Protein composition of red blood cells from cancer-free human donors (1 to 161 of 483)

Red blood cells were separated from EDTA-anticoagulated venous blood by centrifugation, discarding the plasma and the mononuclear white-cell layer. They were then lysed in a Triton-containing buffer and analysed by label-free SWATH mass spectrometry. The donors were cancer-free controls recruited alongside breast cancer patients, and some had conditions such as diabetes, hypertension, fibromyalgia or osteoarthritis.

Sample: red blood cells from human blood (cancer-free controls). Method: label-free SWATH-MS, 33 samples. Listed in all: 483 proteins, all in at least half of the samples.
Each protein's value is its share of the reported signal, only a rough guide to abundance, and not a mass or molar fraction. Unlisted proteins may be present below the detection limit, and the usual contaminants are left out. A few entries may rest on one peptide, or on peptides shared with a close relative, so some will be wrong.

{"gene_name": "HBA1", "amount (%)": 40}
{"gene_name": "HBB", "amount (%)": 38}
{"gene_name": "HBD", "amount (%)": 2.7}
{"gene_name": "CA1", "amount (%)": 2.3}
{"gene_name": "PRDX2", "amount (%)": 1.7}
{"gene_name": "SLC4A1", "amount (%)": 0.63}
{"gene_name": "CAT", "amount (%)": 0.41}
{"gene_name": "CA2", "amount (%)": 0.3}
{"gene_name": "PRDX6", "amount (%)": 0.25}
{"gene_name": "BLVRB", "amount (%)": 0.23}
{"gene_name": "GAPDH", "amount (%)": 0.19}
{"gene_name": "ANK1", "amount (%)": 0.17}
{"gene_name": "SPTB", "amount (%)": 0.14}
{"gene_name": "SELENBP1", "amount (%)": 0.13}
{"gene_name": "LDHB", "amount (%)": 0.13}
{"gene_name": "SPTA1", "amount (%)": 0.12}
{"gene_name": "SLC2A1", "amount (%)": 0.1}
{"gene_name": "ALDOA", "amount (%)": 0.093}
{"gene_name": "IGHG1", "amount (%)": 0.084}
{"gene_name": "PNP", "amount (%)": 0.079}
{"gene_name": "BPGM", "amount (%)": 0.077}
{"gene_name": "EPB41", "amount (%)": 0.074}
{"gene_name": "PCMT1", "amount (%)": 0.074}
{"gene_name": "RAN", "amount (%)": 0.074}
{"gene_name": "EPB42", "amount (%)": 0.071}
{"gene_name": "STOM", "amount (%)": 0.07}
{"gene_name": "UBA52", "amount (%)": 0.068}
{"gene_name": "IGKC", "amount (%)": 0.063}
{"gene_name": "PRDX1", "amount (%)": 0.059}
{"gene_name": "HSPA8", "amount (%)": 0.056}
{"gene_name": "IGHG2", "amount (%)": 0.054}
{"gene_name": "SERPINA1", "amount (%)": 0.051}
{"gene_name": "ACTN1", "amount (%)": 0.05}
{"gene_name": "S100A6", "amount (%)": 0.05}
{"gene_name": "PGK1", "amount (%)": 0.048}
{"gene_name": "ALAD", "amount (%)": 0.047}
{"gene_name": "GLIPR2", "amount (%)": 0.041}
{"gene_name": "TPI1", "amount (%)": 0.041}
{"gene_name": "DEFA4", "amount (%)": 0.039}
{"gene_name": "ADD2", "amount (%)": 0.038}
{"gene_name": "SNCA", "amount (%)": 0.036}
{"gene_name": "FGA", "amount (%)": 0.036}
{"gene_name": "ALDH1A1", "amount (%)": 0.036}
{"gene_name": "IGHM", "amount (%)": 0.035}
{"gene_name": "GSTO1", "amount (%)": 0.034}
{"gene_name": "GDI2", "amount (%)": 0.034}
{"gene_name": "APEH", "amount (%)": 0.032}
{"gene_name": "IGHA1", "amount (%)": 0.032}
{"gene_name": "ITGAM", "amount (%)": 0.032}
{"gene_name": "ENO1", "amount (%)": 0.032}
{"gene_name": "LTF", "amount (%)": 0.032}
{"gene_name": "VCP", "amount (%)": 0.031}
{"gene_name": "MPP1", "amount (%)": 0.029}
{"gene_name": "FLOT1", "amount (%)": 0.029}
{"gene_name": "SOD1", "amount (%)": 0.028}
{"gene_name": "FBXO7", "amount (%)": 0.028}
{"gene_name": "SERPINB1", "amount (%)": 0.028}
{"gene_name": "FGB", "amount (%)": 0.028}
{"gene_name": "YWHAZ", "amount (%)": 0.028}
{"gene_name": "TF", "amount (%)": 0.027}
{"gene_name": "CARHSP1", "amount (%)": 0.026}
{"gene_name": "FLOT2", "amount (%)": 0.025}
{"gene_name": "CD36", "amount (%)": 0.024}
{"gene_name": "FN1", "amount (%)": 0.024}
{"gene_name": "GP1BB", "amount (%)": 0.024}
{"gene_name": "CA3", "amount (%)": 0.024}
{"gene_name": "FLNA", "amount (%)": 0.024}
{"gene_name": "TALDO1", "amount (%)": 0.023}
{"gene_name": "TMOD1", "amount (%)": 0.023}
{"gene_name": "HSPA1B", "amount (%)": 0.023}
{"gene_name": "ADD1", "amount (%)": 0.023}
{"gene_name": "GCLC", "amount (%)": 0.023}
{"gene_name": "PARK7", "amount (%)": 0.022}
{"gene_name": "THBS1", "amount (%)": 0.022}
{"gene_name": "BLVRA", "amount (%)": 0.022}
{"gene_name": "AK1", "amount (%)": 0.022}
{"gene_name": "MYH9", "amount (%)": 0.022}
{"gene_name": "TGM2", "amount (%)": 0.022}
{"gene_name": "UBA1", "amount (%)": 0.022}
{"gene_name": "RHAG", "amount (%)": 0.02}
{"gene_name": "MPO", "amount (%)": 0.019}
{"gene_name": "ATP5F1B", "amount (%)": 0.019}
{"gene_name": "ITGA2B", "amount (%)": 0.019}
{"gene_name": "SERPINA3", "amount (%)": 0.019}
{"gene_name": "DDT", "amount (%)": 0.019}
{"gene_name": "ITGB3", "amount (%)": 0.018}
{"gene_name": "FGG", "amount (%)": 0.018}
{"gene_name": "GSN", "amount (%)": 0.018}
{"gene_name": "CFL1", "amount (%)": 0.018}
{"gene_name": "CCT8", "amount (%)": 0.018}
{"gene_name": "KMT2A", "amount (%)": 0.017}
{"gene_name": "USP14", "amount (%)": 0.017}
{"gene_name": "TMT1A", "amount (%)": 0.017}
{"gene_name": "CTSG", "amount (%)": 0.017}
{"gene_name": "LCN2", "amount (%)": 0.017}
{"gene_name": "PEBP1", "amount (%)": 0.017}
{"gene_name": "VWF", "amount (%)": 0.016}
{"gene_name": "ITGB2", "amount (%)": 0.016}
{"gene_name": "CAPN1", "amount (%)": 0.016}
{"gene_name": "CLTC", "amount (%)": 0.016}
{"gene_name": "AHCY", "amount (%)": 0.016}
{"gene_name": "IDH2", "amount (%)": 0.016}
{"gene_name": "RAB7A", "amount (%)": 0.016}
{"gene_name": "PSMA7", "amount (%)": 0.015}
{"gene_name": "TLN1", "amount (%)": 0.015}
{"gene_name": "TUBB", "amount (%)": 0.015}
{"gene_name": "PPIA", "amount (%)": 0.015}
{"gene_name": "FERMT3", "amount (%)": 0.015}
{"gene_name": "NAPA", "amount (%)": 0.015}
{"gene_name": "TUBB1", "amount (%)": 0.015}
{"gene_name": "VCL", "amount (%)": 0.015}
{"gene_name": "PARVB", "amount (%)": 0.015}
{"gene_name": "CCT3", "amount (%)": 0.014}
{"gene_name": "CCT2", "amount (%)": 0.014}
{"gene_name": "UBE2N", "amount (%)": 0.013}
{"gene_name": "HPRT1", "amount (%)": 0.013}
{"gene_name": "STXBP2", "amount (%)": 0.013}
{"gene_name": "MDH1", "amount (%)": 0.013}
{"gene_name": "CANX", "amount (%)": 0.013}
{"gene_name": "ACLY", "amount (%)": 0.013}
{"gene_name": "LYZ", "amount (%)": 0.013}
{"gene_name": "DMTN", "amount (%)": 0.013}
{"gene_name": "AZU1", "amount (%)": 0.013}
{"gene_name": "GNAI2", "amount (%)": 0.013}
{"gene_name": "CAND1", "amount (%)": 0.012}
{"gene_name": "MMP9", "amount (%)": 0.012}
{"gene_name": "GANAB", "amount (%)": 0.012}
{"gene_name": "TBXAS1", "amount (%)": 0.012}
{"gene_name": "LDHA", "amount (%)": 0.012}
{"gene_name": "HBQ1", "amount (%)": 0.012}
{"gene_name": "RNH1", "amount (%)": 0.012}
{"gene_name": "HBG1", "amount (%)": 0.012}
{"gene_name": "ENDOD1", "amount (%)": 0.012}
{"gene_name": "APOA1", "amount (%)": 0.011}
{"gene_name": "MMP8", "amount (%)": 0.011}
{"gene_name": "PKM", "amount (%)": 0.011}
{"gene_name": "TXN", "amount (%)": 0.011}
{"gene_name": "ATP5F1A", "amount (%)": 0.011}
{"gene_name": "DEFA3", "amount (%)": 0.011}
{"gene_name": "HAGH", "amount (%)": 0.011}
{"gene_name": "CDC42", "amount (%)": 0.011}
{"gene_name": "PLG", "amount (%)": 0.011}
{"gene_name": "SRI", "amount (%)": 0.011}
{"gene_name": "CAPNS1", "amount (%)": 0.011}
{"gene_name": "PAFAH1B3", "amount (%)": 0.011}
{"gene_name": "IGLC3", "amount (%)": 0.011}
{"gene_name": "CYB5R3", "amount (%)": 0.01}
{"gene_name": "KRAS", "amount (%)": 0.01}
{"gene_name": "ATP5PO", "amount (%)": 0.01}
{"gene_name": "GYPA", "amount (%)": 0.01}
{"gene_name": "EDDM3B", "amount (%)": 0.0098}
{"gene_name": "GNB1", "amount (%)": 0.0097}
{"gene_name": "AQP1", "amount (%)": 0.0097}
{"gene_name": "GFUS", "amount (%)": 0.0096}
{"gene_name": "PTPRC", "amount (%)": 0.0096}
{"gene_name": "KEL", "amount (%)": 0.0096}
{"gene_name": "AGO2", "amount (%)": 0.0096}
{"gene_name": "KPNB1", "amount (%)": 0.0094}
{"gene_name": "DDI2", "amount (%)": 0.0093}
{"gene_name": "HSPA5", "amount (%)": 0.0092}
{"gene_name": "PSMA4", "amount (%)": 0.0092}

Haemoglobin alpha and beta chains dominate, followed by classic erythrocyte proteins: carbonic anhydrases 1 and 2, peroxiredoxin-2, catalase, band 3 and the membrane skeleton (spectrins, ankyrin-1, proteins 4.1 and 4.2). Haemoglobin delta, the chain of the minor adult HbA2, sits well below the alpha and beta chains. Immunoglobulins and fibrinogen reflect plasma carryover, and defensins and integrin alpha-M point to a small admixture of neutrophils, which are not removed by this preparation.